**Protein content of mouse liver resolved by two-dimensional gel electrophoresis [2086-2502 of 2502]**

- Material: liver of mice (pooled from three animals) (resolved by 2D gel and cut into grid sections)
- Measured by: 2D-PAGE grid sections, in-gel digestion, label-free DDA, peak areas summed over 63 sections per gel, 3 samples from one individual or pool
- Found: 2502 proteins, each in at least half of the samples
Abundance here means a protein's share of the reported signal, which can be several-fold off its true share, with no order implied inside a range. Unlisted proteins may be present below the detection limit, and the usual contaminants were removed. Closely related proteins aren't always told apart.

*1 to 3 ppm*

- 1700010I14Rik
- Aacs
- Actn2
- Adss1
- Akr1cl
- Alkbh7
- Ap2m1
- Ap3b1
- Arhgef1
- Arl3
- Arpc1b
- Atg5lrt
- Bloc1s4
- Bnip3
- Borcs8
- Casp7
- Cbr3
- Cbx5
- Cd2bp2
- Cep290
- Cfap47
- Cfi
- Clic5
- Clip1
- Csde1
- Ctrl
- Dhodh
- Eif3e
- Exosc6
- Fam107b
- Fus
- Gadd45gip1
- Gatc
- Gid8
- Gm20547
- Gm45799
- Gmfg
- Grcc10
- Greb1l
- Gstm5
- H1-4
- Hao2
- Hba-x
- Hbz
- Hnrnpul1
- Hsd17b11
- Hyal1
- Isg15
- Khdrbs1
- Lamtor5
- Larp1
- Lcat
- Ldhc
- Lonp2
- Lrpprc
- Lrrfip1
- Lsp1
- Mlx
- Mrpl21
- Mrpl23
- Mrps2
- Mthfs
- Mup17
- Myh10
- Myh14
- Myl6b
- Myo18a
- Ncald
- Nhp2
- Nmrk1
- Nolc1
- Nubpl
- Nvl
- Ofd1
- Osbp
- P01647 Ig kappa chain V-V region HP 124E1
- P01648 Ig kappa chain V-V region HP 91A3
- P03977 Ig kappa chain V-III region 50S10.1
- Pdxdc1
- Pfn2
- Pnlip
- Polr2i
- Ppie
- Ppm1g
- Ppp1r12a
- Ppp2r1b
- Ppp2r2b
- Prpsap1
- Prrc2c
- Pycard
- Rab24
- Rac2
- Rap2b
- Rbm25
- Rpl10l
- Rpl18
- Rps6
- Rwdd4
- Sec24d
- Sfn
- Siae
- Slc25a15
- Slc27a2
- Slirp
- Smpdl3a
- Snrnp70
- Snrpd2
- Spag9
- Sptbn5
- Sqstm1
- Ssb
- Stat3
- Stau1
- Sult2a5
- Supt5h
- Tango2
- Tcerg1
- Tmem126a
- Tmem70
- Tor1aip1
- Tprkb
- Tsc22d3
- Tstd3
- Ttc1
- Vcpip1
- Vtn
- Wipi2
- Ykt6
- Zfp600
- Zfp644

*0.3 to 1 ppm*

- 1810009J06Rik
- Aamdc
- Acin1
- Adgrg3
- Angptl8
- Api5
- Apob
- Apobec2
- Arf2
- Arhgef17
- Arpin
- Aspm
- Aspscr1
- Aven
- Babam1
- Bad
- Baiap2
- Bcl2l13
- Borcs5
- Bsdc1
- Ccdc12
- Cdh13
- Cdh2
- Cdk5rap2
- Cfhr4
- Chd4
- Cirbp
- Ckmt1
- Clec3b
- Cltc
- Cluh
- Commd6
- Copg1
- Coq10a
- Cox7b
- Crocc2
- Cryzl2
- Csnk2a2
- Ctdsp1
- Dcakd
- Dcun1d1
- Ddx21
- Dlg1
- Dmac2
- Dmac2l
- Dnajc1
- Dock8
- Dpt
- Dtd2
- Dusp28
- Dynlt1
- Dynlt1a
- Efcab3
- Eng
- Eola1
- Faim
- Fcgr2
- Fcgr2b
- Fgf1
- Fmo3
- Fxr1
- Gabarap
- Gabarapl2
- Gart
- Gfap
- Ggt5
- Gimd1
- Gm5414
- Golph3
- Gstm4
- H1-2
- H1-3
- H2ac21
- Hmgn2
- Hpca
- Ide
- Igfn1
- Insrr
- Iqgap1
- Irgq
- Jchain
- Kcmf1
- Kdm1a
- Khdrbs2
- Khdrbs3
- Kif16b
- Ktn1
- Lrguk
- Lsm1
- Marcksl1
- Mblac1
- Mgmt
- Mindy1
- Mmaa
- Mroh1
- Mrpl22
- Mrpl38
- Mrpl43
- Mrps14
- Mrrf
- Msr1
- Mtarc2
- Mtres1
- Mybbp1a
- Myh3
- Naaa
- Nap1l1
- Nasp
- Ndufa2
- Ndufa7
- Nfya
- Nfyc
- Nisch
- Nob1
- Nras
- Oxct1
- Oxld1
- Pcdh1
- Pdcd2
- Pfdn4
- Pfdn6
- Picalm
- Pitpnm2
- Pole3
- Polr2g
- Pop1
- Ppih
- Ppihl
- Ppil3
- Prg4
- Prkag1
- Rab35
- Rab8a
- Rap2a
- Rgs10
- Rpa3
- Rpl17
- Rpl18a
- Rpl19
- Rpl36
- Rpl8
- Sdhd
- Sec16a
- Sec16b
- Sec61b
- Serpinb9
- Slc25a12
- Slc25a42
- Slc3a2
- Slc4a1
- Snx1
- Spata31h1
- Spcs3
- Stmn2
- Stx5
- Tes3-ps
- Thbs1
- Timm23
- Tln2
- Tmed3
- Tmem11
- Tmod1
- Tmod2
- Tpd52l1
- Ttc32
- Tubb6
- Tubg1
- Txndc15
- Txnl4b
- Uap1l1
- Ube2g2
- Ubl3
- Ubl4a
- Ugt2a3
- Ugt2b34
- Ugt2b36
- Ugt2b38
- Usp15
- Vamp4
- Ybx3

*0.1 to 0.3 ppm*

- Add1
- Akap6
- Anp32a
- Bcl2l1
- C2cd3
- Calr4
- Cd48
- Clmn
- Cmas
- Col18a1
- Cox16
- Creb1
- Csprs
- Cyp3a11
- Cyp3a41a
- Dmd
- Dusp23
- Emilin1
- Epb41l2
- Epb41l3
- Epn3
- Fam32a
- Fam98c
- Gm21985
- H1-0
- H2ac11
- H2ac12
- H2ac13
- H2ac15
- H2ac25
- H2ac4
- H2ac6
- H2ac7
- H2ac8
- H2bc14
- H2bc26
- H2bc3
- Hist1h2af
- Hist1h2an
- Hist1h2ao
- Hist1h2ap
- Il18
- Inhca
- Kctd10
- Lage3
- Lias
- Map1lc3a
- Mbp
- Mcts1
- Med22
- Mki67
- Mrpl11
- Mrpl49
- Mylk
- Nop16
- Otud6b
- Pgcka1
- Prpf4
- Ptk2
- Ptpn11
- Rpl13a
- Rpl22l1
- Sco2
- Slc12a4
- Slc12a6
- Snw1
- Sorbs1
- Spen
- Tbc1d9
- Tex2
- Them4
- Tom1l2
- Tp53rkb
- Trp53rka
- Trp53rkb
- Tti2
- Ubr4
- Ugt1a5
- Ugt1a6b
- Utp20
- Zfat
- Zfp607b
- Zfp810

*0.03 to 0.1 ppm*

- A430005L14Rik
- Afg3l2
- Cep43
- Cfap46
- Cyp3a44
- Dnajc8
- Fmr1
- Gabrp
- H2bc18
- Mrpl15
- Mthfd1l
- Polk
- Q80WR5 UPF0688 protein C1orf174 homolog
- Rab3a
- Rab3b
- Rab3c
- Rab3d
- Rpl37a
- Sntb2
- Togaram1

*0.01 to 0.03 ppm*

- Cdh23
- Heatr1
- Lars1
- Plvap